Library-matched metabolites in herring (Clupea harengus)

Herring was extracted and analysed by liquid chromatography with tandem mass spectrometry, with compounds named by matching fragment spectra to public libraries. Only a handful of the fish's metabolites are identified this way.

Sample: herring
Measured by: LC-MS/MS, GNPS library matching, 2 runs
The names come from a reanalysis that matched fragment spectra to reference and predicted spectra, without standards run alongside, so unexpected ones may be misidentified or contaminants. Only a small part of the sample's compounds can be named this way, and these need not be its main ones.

molecule	runs_found_in
Glycerophosphocholine	2/2
Phenylalanine	2/2
Tryptophan	2/2
Creatine	1/2
Guanine	1/2
Histidine	1/2
Tyrosine	1/2

Creatine is a major energy-buffering metabolite of muscle, and free histidine is known to be high in the muscle of herring-like fish. Guanine forms the reflective crystals in fish scales and skin, which may be included if the fish was not skinned.